**cysS Cysteine--tRNA ligase in Pseudomonas putida**

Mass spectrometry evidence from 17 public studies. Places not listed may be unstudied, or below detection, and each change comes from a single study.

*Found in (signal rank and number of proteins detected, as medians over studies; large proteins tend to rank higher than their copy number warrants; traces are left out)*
  cultured cells  #450 of 2000 (16 studies, middle half 390 to 550)

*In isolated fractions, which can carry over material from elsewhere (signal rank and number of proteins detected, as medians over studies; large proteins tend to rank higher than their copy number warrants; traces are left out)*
  cultured cells, membranes  #420 of 2400 (1 study)

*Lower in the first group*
  acetate vs glucose as carbon source, in Pseudomonas putida KT2440 wild-type strain cultures: 1.9x (n=3)